== CELE_Y71H2AM.6 (DNA/pantothenate metabolism flavoprotein C-terminal domain-containing protein) in Caenorhabditis elegans [Q9BL36] ==

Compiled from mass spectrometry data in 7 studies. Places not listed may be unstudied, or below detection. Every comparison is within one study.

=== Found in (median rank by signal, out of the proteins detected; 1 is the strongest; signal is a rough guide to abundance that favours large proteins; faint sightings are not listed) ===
  dauer larva: #1500 of 3100 (1 study)
  larva: #2300 of 3300 (1 study)
  young adult: #3100 of 4900 (1 study)
  whole organism: #3500 of 5200 (2 studies, 3500 to 3600)
  whole animal: #4000 of 6000 (1 study)

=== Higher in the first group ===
  whole adult Caenorhabditis elegans worms fed E. coli HT115 | adult day 12 vs adult day 2, both control RNAi | 1.6-fold (n=5)

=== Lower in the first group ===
  whole daf-2(e1370) mutant Caenorhabditis elegans larvae | L3 larvae (exiting dauer) vs dauer larvae | 3.2-fold (n=3)
  soluble fraction of lysate from non-synchronized hsp-17 deletion Caenorhabditis elegans heated at 37 °C | added Sip1 vs no added chaperone | 1.9-fold (n=4)